TONSL, Tonsoku like, DNA repair protein, Chlorocebus sabaeus

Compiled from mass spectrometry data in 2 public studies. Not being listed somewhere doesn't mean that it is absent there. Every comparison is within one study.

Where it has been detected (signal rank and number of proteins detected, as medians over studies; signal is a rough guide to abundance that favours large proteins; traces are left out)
* COS-7 cells [#4200 of 7900 (1 study)]
* Vero E6 cells [#4000 of 6100 (1 study)]
* Vero E6 cells (Chlorocebus sabaeus with Severe acute respiratory syndrome coronavirus 2) [#4200 of 6100 (1 study)]